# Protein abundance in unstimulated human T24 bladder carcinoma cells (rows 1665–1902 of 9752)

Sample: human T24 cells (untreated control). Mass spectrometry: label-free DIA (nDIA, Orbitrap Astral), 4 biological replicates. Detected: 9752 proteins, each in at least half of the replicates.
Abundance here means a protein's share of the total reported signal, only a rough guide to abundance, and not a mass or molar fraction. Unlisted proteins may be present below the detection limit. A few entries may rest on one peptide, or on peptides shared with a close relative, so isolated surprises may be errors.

| Rank | Symbol | Accession | Name | Share (ppm) | Seen in |
| --- | --- | --- | --- | --- | --- |
| 1665 | EML4 | Q9HC35 | Echinoderm microtubule-associated protein-like 4 | 100 | 4/4 |
| 1666 | BCAM | P50895 | Basal cell adhesion molecule | 100 | 4/4 |
| 1667 | NAPG | Q99747 | Gamma-soluble NSF attachment protein | 100 | 4/4 |
| 1668 | SAFB | Q15424 | Scaffold attachment factor B1 | 100 | 4/4 |
| 1669 | PPP3R1 | P63098 | Calcineurin subunit B type 1 | 100 | 4/4 |
| 1670 | QNG1 | Q5T6V5 | Queuosine 5'-phosphate N-glycosylase/hydrolase | 100 | 4/4 |
| 1671 | STX12 | Q86Y82 | Syntaxin-12 | 100 | 4/4 |
| 1672 | ACOT1 | Q86TX2 | Acyl-coenzyme A thioesterase 1 | 100 | 4/4 |
| 1673 | NUP214 | P35658 | Nuclear pore complex protein Nup214 | 100 | 4/4 |
| 1674 | KPNA1 | P52294 | Importin subunit alpha-5 | 100 | 4/4 |
| 1675 | NUP205 | Q92621 | Nuclear pore complex protein Nup205 | 100 | 4/4 |
| 1676 | KRTCAP2 | Q8N6L1 | Dolichyl-diphosphooligosaccharide--protein glycosyltransferase subunit KCP2 | 100 | 4/4 |
| 1677 | CSTF1 | Q05048 | Cleavage stimulation factor subunit 1 | 100 | 4/4 |
| 1678 | PRKAG1 | P54619 | 5'-AMP-activated protein kinase subunit gamma-1 | 100 | 4/4 |
| 1679 | MZT2A | Q6P582 | Mitotic-spindle organizing protein 2A | 100 | 4/4 |
| 1680 | FKBP9 | O95302 | Peptidyl-prolyl cis-trans isomerase FKBP9 | 100 | 4/4 |
| 1681 | EIF2B3 | Q9NR50 | Translation initiation factor eIF2B subunit gamma | 100 | 4/4 |
| 1682 | UBXN1 | Q04323 | UBX domain-containing protein 1 | 100 | 4/4 |
| 1683 | UBE2C | O00762 | Ubiquitin-conjugating enzyme E2 C | 100 | 4/4 |
| 1684 | SLTM | Q9NWH9 | SAFB-like transcription modulator | 100 | 4/4 |
| 1685 | NOL7 | Q9UMY1 | U3 small nucleolar RNA-associated protein NOL7 | 100 | 4/4 |
| 1686 | PRXL2A | Q9BRX8 | Peroxiredoxin-like 2A | 100 | 4/4 |
| 1687 | DARS2 | Q6PI48 | Aspartate--tRNA ligase, mitochondrial | 100 | 4/4 |
| 1688 | PAPSS2 | O95340 | Bifunctional 3'-phosphoadenosine 5'-phosphosulfate synthase 2 | 100 | 4/4 |
| 1689 | CGGBP1 | Q9UFW8 | CGG triplet repeat-binding protein 1 | 100 | 4/4 |
| 1690 | STIM1 | Q13586 | Stromal interaction molecule 1 | 100 | 4/4 |
| 1691 | IMP3 | Q9NV31 | U3 small nucleolar ribonucleoprotein protein IMP3 | 100 | 4/4 |
| 1692 | MOV10 | Q9HCE1 | Helicase MOV-10 | 100 | 4/4 |
| 1693 | XPOT | O43592 | Exportin-T | 100 | 4/4 |
| 1694 | AK4 | P27144 | Adenylate kinase 4, mitochondrial | 100 | 4/4 |
| 1695 | VTA1 | Q9NP79 | Vacuolar protein sorting-associated protein VTA1 homolog | 100 | 4/4 |
| 1696 | RAC2 | P15153 | Ras-related C3 botulinum toxin substrate 2 | 100 | 4/4 |
| 1697 | SNAP23 | O00161 | Synaptosomal-associated protein 23 | 100 | 4/4 |
| 1698 | CCAR1 | Q8IX12 | Cell division cycle and apoptosis regulator protein 1 | 100 | 4/4 |
| 1699 | POLDIP2 | Q9Y2S7 | Polymerase delta-interacting protein 2 | 100 | 4/4 |
| 1700 | PMM2 | O15305 | Phosphomannomutase 2 | 100 | 4/4 |
| 1701 | SIX5 | Q8N196 | Homeobox protein SIX5 | 100 | 4/4 |
| 1702 | GTF2F2 | P13984 | General transcription factor IIF subunit 2 | 100 | 4/4 |
| 1703 | CTSZ | Q9UBR2 | Cathepsin Z | 100 | 4/4 |
| 1704 | PMVK | Q15126 | Phosphomevalonate kinase | 100 | 4/4 |
| 1705 | NFS1 | Q9Y697 | Cysteine desulfurase | 100 | 4/4 |
| 1706 | SMARCC1 | Q92922 | SWI/SNF complex subunit SMARCC1 | 100 | 4/4 |
| 1707 | RELA | Q04206 | Transcription factor p65 | 100 | 4/4 |
| 1708 | OGFR | Q9NZT2 | Opioid growth factor receptor | 100 | 4/4 |
| 1709 | OPA1 | O60313 | Dynamin-like GTPase OPA1, mitochondrial | 100 | 4/4 |
| 1710 | ZC3HAV1 | Q7Z2W4 | Zinc finger CCCH-type antiviral protein 1 | 100 | 4/4 |
| 1711 | SH3GLB1 | Q9Y371 | Endophilin-B1 | 100 | 4/4 |
| 1712 | DNAJA3 | Q96EY1 | DnaJ homolog subfamily A member 3, mitochondrial | 100 | 4/4 |
| 1713 | RIC8A | Q9NPQ8 | Chaperone Ric-8A | 100 | 4/4 |
| 1714 | RAI14 | Q9P0K7 | Ankycorbin | 100 | 4/4 |
| 1715 | NDUFA13 | Q9P0J0 | NADH dehydrogenase [ubiquinone] 1 alpha subcomplex subunit 13 | 100 | 4/4 |
| 1716 | MRPS16 | Q9Y3D3 | Small ribosomal subunit protein bS16m | 100 | 4/4 |
| 1717 | SEC13 | P55735 | Protein SEC13 homolog | 100 | 4/4 |
| 1718 | CASP3 | P42574 | Caspase-3 | 100 | 4/4 |
| 1719 | RRAS | P10301 | Ras-related protein R-Ras | 100 | 4/4 |
| 1720 | NUP133 | Q8WUM0 | Nuclear pore complex protein Nup133 | 100 | 4/4 |
| 1721 | TRIP6 | Q15654 | Thyroid receptor-interacting protein 6 | 100 | 4/4 |
| 1722 | RHOG | P84095 | Rho-related GTP-binding protein RhoG | 100 | 4/4 |
| 1723 | MRPL14 | Q6P1L8 | Large ribosomal subunit protein uL14m | 100 | 4/4 |
| 1724 | PLCB3 | Q01970 | 1-phosphatidylinositol 4,5-bisphosphate phosphodiesterase beta-3 | 100 | 4/4 |
| 1725 | EMC2 | Q15006 | ER membrane protein complex subunit 2 | 100 | 4/4 |
| 1726 | TMED4 | Q7Z7H5 | Transmembrane emp24 domain-containing protein 4 | 99 | 4/4 |
| 1727 | PSMB10 | P40306 | Proteasome subunit beta type-10 | 99 | 4/4 |
| 1728 | TSPO | P30536 | Translocator protein | 99 | 4/4 |
| 1729 | NOC2L | Q9Y3T9 | Nucleolar complex protein 2 homolog | 99 | 4/4 |
| 1730 | CELF1 | Q92879 | CUGBP Elav-like family member 1 | 99 | 4/4 |
| 1731 | NDUFA10 | O95299 | NADH dehydrogenase [ubiquinone] 1 alpha subcomplex subunit 10, mitochondrial | 99 | 4/4 |
| 1732 | MAP2K1 | Q02750 | Dual specificity mitogen-activated protein kinase kinase 1 | 99 | 4/4 |
| 1733 | ARHGAP17 | Q68EM7 | Rho GTPase-activating protein 17 | 99 | 4/4 |
| 1734 | DIS3 | Q9Y2L1 | Exosome complex exonuclease RRP44 | 99 | 4/4 |
| 1735 | BOLA2 | Q9H3K6 | BolA-like protein 2 | 99 | 4/4 |
| 1736 | CDC73 | Q6P1J9 | Parafibromin | 99 | 4/4 |
| 1737 | FIP1L1 | Q6UN15 | Pre-mRNA 3'-end-processing factor FIP1 | 98 | 4/4 |
| 1738 | CHORDC1 | Q9UHD1 | Cysteine and histidine-rich domain-containing protein 1 | 98 | 4/4 |
| 1739 | PLBD2 | Q8NHP8 | Putative phospholipase B-like 2 | 98 | 4/4 |
| 1740 | DNAH5 | Q8TE73 | Dynein axonemal heavy chain 5 | 98 | 4/4 |
| 1741 | RP2 | O75695 | Protein XRP2 | 98 | 4/4 |
| 1742 | ZC3H11A | O75152 | Zinc finger CCCH domain-containing protein 11A | 98 | 4/4 |
| 1743 | MPST | P25325 | 3-mercaptopyruvate sulfurtransferase | 98 | 4/4 |
| 1744 | SP140L | Q9H930 | Nuclear body protein SP140-like protein | 98 | 4/4 |
| 1745 | RAP1GDS1 | P52306 | Rap1 GTPase-GDP dissociation stimulator 1 | 98 | 4/4 |
| 1746 | SEC23IP | Q9Y6Y8 | SEC23-interacting protein | 98 | 4/4 |
| 1747 | EIF1 | P41567 | Eukaryotic translation initiation factor 1 | 98 | 4/4 |
| 1748 | RBM12 | Q9NTZ6 | RNA-binding protein 12 | 98 | 4/4 |
| 1749 | THOC6 | Q86W42 | THO complex subunit 6 | 97 | 4/4 |
| 1750 | DERL1 | Q9BUN8 | Derlin-1 | 97 | 4/4 |
| 1751 | LAMTOR3 | Q9UHA4 | Ragulator complex protein LAMTOR3 | 97 | 4/4 |
| 1752 | SNRPF | P62306 | Small nuclear ribonucleoprotein F | 97 | 4/4 |
| 1753 | LNPEP | Q9UIQ6 | Leucyl-cystinyl aminopeptidase | 97 | 4/4 |
| 1754 | NHP2 | Q9NX24 | H/ACA ribonucleoprotein complex subunit 2 | 97 | 4/4 |
| 1755 | CHERP | Q8IWX8 | Calcium homeostasis endoplasmic reticulum protein | 97 | 4/4 |
| 1756 | MANF | P55145 | Mesencephalic astrocyte-derived neurotrophic factor | 97 | 4/4 |
| 1757 | MYCBP | Q99417 | c-Myc-binding protein | 97 | 4/4 |
| 1758 | PTGR1 | Q14914 | Prostaglandin reductase 1 | 97 | 4/4 |
| 1759 | XRCC1 | P18887 | DNA repair protein XRCC1 | 97 | 4/4 |
| 1760 | NT5C2 | P49902 | Cytosolic purine 5'-nucleotidase | 97 | 4/4 |
| 1761 | THUMPD1 | Q9NXG2 | THUMP domain-containing protein 1 | 97 | 4/4 |
| 1762 | MAGED2 | Q9UNF1 | Melanoma-associated antigen D2 | 96 | 4/4 |
| 1763 | PSMB8 | P28062 | Proteasome subunit beta type-8 | 96 | 4/4 |
| 1764 | POR | P16435 | NADPH--cytochrome P450 reductase | 96 | 4/4 |
| 1765 | ENOPH1 | Q9UHY7 | Enolase-phosphatase E1 | 96 | 4/4 |
| 1766 | IARS2 | Q9NSE4 | Isoleucine--tRNA ligase, mitochondrial | 96 | 4/4 |
| 1767 | NUDCD1 | Q96RS6 | NudC domain-containing protein 1 | 96 | 4/4 |
| 1768 | NIP7 | Q9Y221 | 60S ribosome subunit biogenesis protein NIP7 homolog | 96 | 4/4 |
| 1769 | OSGEP | Q9NPF4 | tRNA N6-adenosine threonylcarbamoyltransferase | 96 | 4/4 |
| 1770 | PSMG2 | Q969U7 | Proteasome assembly chaperone 2 | 96 | 4/4 |
| 1771 | CBFB | Q13951 | Core-binding factor subunit beta | 96 | 4/4 |
| 1772 | NUP153 | P49790 | Nuclear pore complex protein Nup153 | 96 | 4/4 |
| 1773 | SCCPDH | Q8NBX0 | Saccharopine dehydrogenase-like oxidoreductase | 96 | 4/4 |
| 1774 | FANCI | Q9NVI1 | Fanconi anemia group I protein | 96 | 4/4 |
| 1775 | HMGCS1 | Q01581 | Hydroxymethylglutaryl-CoA synthase, cytoplasmic | 95 | 4/4 |
| 1776 | MTCH1 | Q9NZJ7 | Mitochondrial carrier homolog 1 | 95 | 4/4 |
| 1777 | UBE2D3 | P61077 | Ubiquitin-conjugating enzyme E2 D3 | 95 | 4/4 |
| 1778 | NCAPD2 | Q15021 | Condensin complex subunit 1 | 95 | 4/4 |
| 1779 | GMFB | P60983 | Glia maturation factor beta | 95 | 4/4 |
| 1780 | BAIAP2 | Q9UQB8 | BAR/IMD domain-containing adapter protein 2 | 95 | 4/4 |
| 1781 | ECI2 | O75521 | Enoyl-CoA delta isomerase 2 | 95 | 4/4 |
| 1782 | CLTB | P09497 | Clathrin light chain B | 95 | 4/4 |
| 1783 | PRKAA1 | Q13131 | 5'-AMP-activated protein kinase catalytic subunit alpha-1 | 95 | 4/4 |
| 1784 | MRPL19 | P49406 | Large ribosomal subunit protein bL19m | 95 | 4/4 |
| 1785 | STT3B | Q8TCJ2 | Dolichyl-diphosphooligosaccharide--protein glycosyltransferase subunit STT3B | 95 | 4/4 |
| 1786 | ATP6V1G1 | O75348 | V-type proton ATPase subunit G 1 | 95 | 4/4 |
| 1787 | HTT | P42858 | Huntingtin | 95 | 4/4 |
| 1788 | POLA1 | P09884 | DNA polymerase alpha catalytic subunit | 95 | 4/4 |
| 1789 | RGPD8 | O14715 | RANBP2-like and GRIP domain-containing protein 8 | 94 | 4/4 |
| 1790 | GTPBP4 | Q9BZE4 | GTP-binding protein 4 | 94 | 4/4 |
| 1791 | LONP1 | P36776 | Lon protease homolog, mitochondrial | 94 | 4/4 |
| 1792 | SPINT1 | O43278 | Kunitz-type protease inhibitor 1 | 94 | 4/4 |
| 1793 | SYPL1 | Q16563 | Synaptophysin-like protein 1 | 94 | 4/4 |
| 1794 | STK39 | Q9UEW8 | STE20/SPS1-related proline-alanine-rich protein kinase | 94 | 4/4 |
| 1795 | VRK1 | Q99986 | Serine/threonine-protein kinase VRK1 | 94 | 4/4 |
| 1796 | NDUFAB1 | O14561 | Acyl carrier protein, mitochondrial | 94 | 4/4 |
| 1797 | DAP3 | P51398 | Small ribosomal subunit protein mS29 | 94 | 4/4 |
| 1798 | ADAR | P55265 | Double-stranded RNA-specific adenosine deaminase | 94 | 4/4 |
| 1799 | GBE1 | Q04446 | 1,4-alpha-glucan-branching enzyme | 94 | 4/4 |
| 1800 | GCLM | P48507 | Glutamate--cysteine ligase regulatory subunit | 94 | 4/4 |
| 1801 | TRA2A | Q13595 | Transformer-2 protein homolog alpha | 94 | 4/4 |
| 1802 | RAB8B | Q92930 | Ras-related protein Rab-8B | 94 | 4/4 |
| 1803 | POLR2E | P19388 | DNA-directed RNA polymerases I, II, and III subunit RPABC1 | 94 | 4/4 |
| 1804 | BRK1 | Q8WUW1 | Protein BRICK1 | 94 | 4/4 |
| 1805 | NME3 | Q13232 | Nucleoside diphosphate kinase 3 | 94 | 4/4 |
| 1806 | MMP14 | P50281 | Matrix metalloproteinase-14 | 94 | 4/4 |
| 1807 | RPE | Q96AT9 | Ribulose-phosphate 3-epimerase | 94 | 4/4 |
| 1808 | LGALS3BP | Q08380 | Galectin-3-binding protein | 94 | 4/4 |
| 1809 | ATP1B1 | P05026 | Sodium/potassium-transporting ATPase subunit beta-1 | 93 | 4/4 |
| 1810 | IRF2BP2 | Q7Z5L9 | Interferon regulatory factor 2-binding protein 2 | 93 | 4/4 |
| 1811 | GORASP2 | Q9H8Y8 | Golgi reassembly-stacking protein 2 | 93 | 4/4 |
| 1812 | SCAMP1 | O15126 | Secretory carrier-associated membrane protein 1 | 93 | 4/4 |
| 1813 | ECPAS | Q5VYK3 | Proteasome adapter and scaffold protein ECM29 | 93 | 4/4 |
| 1814 | HRAS | P01112 | GTPase HRas | 93 | 4/4 |
| 1815 | PGM2 | Q96G03 | Phosphopentomutase | 93 | 4/4 |
| 1816 | PDLIM4 | P50479 | PDZ and LIM domain protein 4 | 93 | 4/4 |
| 1817 | SH3GLB2 | Q9NR46 | Endophilin-B2 | 93 | 4/4 |
| 1818 | KLC4 | Q9NSK0 | Kinesin light chain 4 | 93 | 4/4 |
| 1819 | UBE2O | Q9C0C9 | (E3-independent) E2 ubiquitin-conjugating enzyme | 93 | 4/4 |
| 1820 | POLD1 | P28340 | DNA polymerase delta catalytic subunit | 93 | 4/4 |
| 1821 | SCAMP3 | O14828 | Secretory carrier-associated membrane protein 3 | 93 | 4/4 |
| 1822 | MRPL22 | Q9NWU5 | Large ribosomal subunit protein uL22m | 93 | 4/4 |
| 1823 | PHF11 | Q9UIL8 | PHD finger protein 11 | 93 | 3/4 |
| 1824 | RNF213 | Q63HN8 | E3 ubiquitin-protein ligase RNF213 | 93 | 4/4 |
| 1825 | FKBP11 | Q9NYL4 | Peptidyl-prolyl cis-trans isomerase FKBP11 | 93 | 4/4 |
| 1826 | PRPF3 | O43395 | U4/U6 small nuclear ribonucleoprotein Prp3 | 93 | 4/4 |
| 1827 | PARVA | Q9NVD7 | Alpha-parvin | 93 | 4/4 |
| 1828 | DHCR7 | Q9UBM7 | 7-dehydrocholesterol reductase | 92 | 4/4 |
| 1829 | EPS15L1 | Q9UBC2 | Epidermal growth factor receptor substrate 15-like 1 | 92 | 4/4 |
| 1830 | TMEM123 | Q8N131 | Porimin | 92 | 4/4 |
| 1831 | RRP12 | Q5JTH9 | RRP12-like protein | 92 | 4/4 |
| 1832 | CCDC124 | Q96CT7 | Coiled-coil domain-containing protein 124 | 92 | 4/4 |
| 1833 | TP53BP1 | Q12888 | TP53-binding protein 1 | 92 | 4/4 |
| 1834 | CFAP210 | Q0VFZ6 | Cilia- and flagella- associated protein 210 | 92 | 4/4 |
| 1835 | RBPMS | Q93062 | RNA-binding protein with multiple splicing | 92 | 4/4 |
| 1836 | ARHGAP29 | Q52LW3 | Rho GTPase-activating protein 29 | 92 | 4/4 |
| 1837 | ARFGAP1 | Q8N6T3 | ADP-ribosylation factor GTPase-activating protein 1 | 92 | 4/4 |
| 1838 | WBP11 | Q9Y2W2 | WW domain-binding protein 11 | 92 | 4/4 |
| 1839 | LSM12 | Q3MHD2 | Protein LSM12 | 92 | 4/4 |
| 1840 | CRK | P46108 | Adapter molecule crk | 92 | 4/4 |
| 1841 | SMCHD1 | A6NHR9 | Structural maintenance of chromosomes flexible hinge domain-containing protein 1 | 92 | 4/4 |
| 1842 | PYCR3 | Q53H96 | Pyrroline-5-carboxylate reductase 3 | 92 | 4/4 |
| 1843 | PAX2 | Q02962 | Paired box protein Pax-2 | 92 | 4/4 |
| 1844 | SNX27 | Q96L92 | Sorting nexin-27 | 92 | 4/4 |
| 1845 | MRPS15 | P82914 | Small ribosomal subunit protein uS15m | 92 | 4/4 |
| 1846 | GNPDA1 | P46926 | Glucosamine-6-phosphate deaminase 1 | 92 | 4/4 |
| 1847 | ACAA1 | P09110 | 3-ketoacyl-CoA thiolase, peroxisomal | 91 | 4/4 |
| 1848 | UCHL5 | Q9Y5K5 | Ubiquitin carboxyl-terminal hydrolase isozyme L5 | 91 | 4/4 |
| 1849 | MAP2K2 | P36507 | Dual specificity mitogen-activated protein kinase kinase 2 | 91 | 4/4 |
| 1850 | NAA15 | Q9BXJ9 | N-alpha-acetyltransferase 15, NatA auxiliary subunit | 91 | 4/4 |
| 1851 | SAE1 | Q9UBE0 | SUMO-activating enzyme subunit 1 | 91 | 4/4 |
| 1852 | RBM42 | Q9BTD8 | RNA-binding protein 42 | 91 | 4/4 |
| 1853 | CHRAC1 | Q9NRG0 | Chromatin accessibility complex protein 1 | 91 | 4/4 |
| 1854 | PITRM1 | Q5JRX3 | Presequence protease, mitochondrial | 91 | 4/4 |
| 1855 | EMC1 | Q8N766 | ER membrane protein complex subunit 1 | 91 | 4/4 |
| 1856 | PELP1 | Q8IZL8 | Proline-, glutamic acid- and leucine-rich protein 1 | 91 | 4/4 |
| 1857 | ATOX1 | O00244 | Copper transport protein ATOX1 | 91 | 4/4 |
| 1858 | SUCLG2 | Q96I99 | Succinate--CoA ligase [GDP-forming] subunit beta, mitochondrial | 91 | 4/4 |
| 1859 | UBE2T | Q9NPD8 | Ubiquitin-conjugating enzyme E2 T | 91 | 4/4 |
| 1860 | CDK16 | Q00536 | Cyclin-dependent kinase 16 | 90 | 4/4 |
| 1861 | HMGCS2 | P54868 | Hydroxymethylglutaryl-CoA synthase, mitochondrial | 90 | 4/4 |
| 1862 | NUP37 | Q8NFH4 | Nucleoporin Nup37 | 90 | 4/4 |
| 1863 | TBCD | Q9BTW9 | Tubulin-specific chaperone D | 90 | 4/4 |
| 1864 | NXN | Q6DKJ4 | Nucleoredoxin | 90 | 4/4 |
| 1865 | LSM7 | Q9UK45 | U6 snRNA-associated Sm-like protein LSm7 | 90 | 4/4 |
| 1866 | PEF1 | Q9UBV8 | Peflin | 90 | 4/4 |
| 1867 | PTBP2 | Q9UKA9 | Polypyrimidine tract-binding protein 2 | 90 | 4/4 |
| 1868 | ELAC2 | Q9BQ52 | Zinc phosphodiesterase ELAC protein 2 | 90 | 4/4 |
| 1869 | DCPS | Q96C86 | m7GpppX diphosphatase | 90 | 4/4 |
| 1870 | PHF6 | Q8IWS0 | PHD finger protein 6 | 90 | 4/4 |
| 1871 | KPNA6 | O60684 | Importin subunit alpha-7 | 90 | 4/4 |
| 1872 | LAMB1 | P07942 | Laminin subunit beta-1 | 90 | 4/4 |
| 1873 | SMNDC1 | O75940 | Survival of motor neuron-related-splicing factor 30 | 90 | 4/4 |
| 1874 | RHOC | P08134 | Rho-related GTP-binding protein RhoC | 90 | 4/4 |
| 1875 | NCAPH | Q15003 | Condensin complex subunit 2 | 89 | 4/4 |
| 1876 | OSBPL9 | Q96SU4 | Oxysterol-binding protein-related protein 9 | 89 | 4/4 |
| 1877 | ATG3 | Q9NT62 | Ubiquitin-like-conjugating enzyme ATG3 | 89 | 4/4 |
| 1878 | GAPVD1 | Q14C86 | GTPase-activating protein and VPS9 domain-containing protein 1 | 89 | 4/4 |
| 1879 | LSM8 | O95777 | U6 snRNA-associated Sm-like protein LSm8 | 89 | 4/4 |
| 1880 | USP39 | Q53GS9 | Ubiquitin carboxyl-terminal hydrolase 39 | 89 | 4/4 |
| 1881 | TM9SF2 | Q99805 | Transmembrane 9 superfamily member 2 | 89 | 4/4 |
| 1882 | MYDGF | Q969H8 | Myeloid-derived growth factor | 89 | 4/4 |
| 1883 | HAGH | Q16775 | Hydroxyacylglutathione hydrolase, mitochondrial | 89 | 4/4 |
| 1884 | ACACA | Q13085 | Acetyl-CoA carboxylase 1 | 89 | 4/4 |
| 1885 | NUP98 | P52948 | Nuclear pore complex protein Nup98-Nup96 | 89 | 4/4 |
| 1886 | GLTP | Q9NZD2 | Glycolipid transfer protein | 89 | 4/4 |
| 1887 | DDRGK1 | Q96HY6 | DDRGK domain-containing protein 1 | 89 | 4/4 |
| 1888 | NCK1 | P16333 | SH2/SH3 adapter protein NCK1 | 89 | 4/4 |
| 1889 | PKN2 | Q16513 | Serine/threonine-protein kinase N2 | 88 | 4/4 |
| 1890 | PGP | A6NDG6 | Glycerol-3-phosphate phosphatase | 88 | 4/4 |
| 1891 | YKT6 | O15498 | Synaptobrevin homolog YKT6 | 88 | 4/4 |
| 1892 | NAPRT | Q6XQN6 | Nicotinate phosphoribosyltransferase | 88 | 4/4 |
| 1893 | HK2 | P52789 | Hexokinase-2 | 88 | 4/4 |
| 1894 | FAF1 | Q9UNN5 | FAS-associated factor 1 | 88 | 4/4 |
| 1895 | PSMB9 | P28065 | Proteasome subunit beta type-9 | 88 | 4/4 |
| 1896 | GYS1 | P13807 | Glycogen [starch] synthase, muscle | 88 | 4/4 |
| 1897 | POLE3 | Q9NRF9 | DNA polymerase epsilon subunit 3 | 88 | 4/4 |
| 1898 | PPM1F | P49593 | Protein phosphatase 1F | 88 | 4/4 |
| 1899 | PSMD10 | O75832 | 26S proteasome non-ATPase regulatory subunit 10 | 88 | 4/4 |
| 1900 | SNAP29 | O95721 | Synaptosomal-associated protein 29 | 88 | 4/4 |
| 1901 | BAG3 | O95817 | BAG family molecular chaperone regulator 3 | 88 | 4/4 |
| 1902 | SH3KBP1 | Q96B97 | SH3 domain-containing kinase-binding protein 1 | 88 | 4/4 |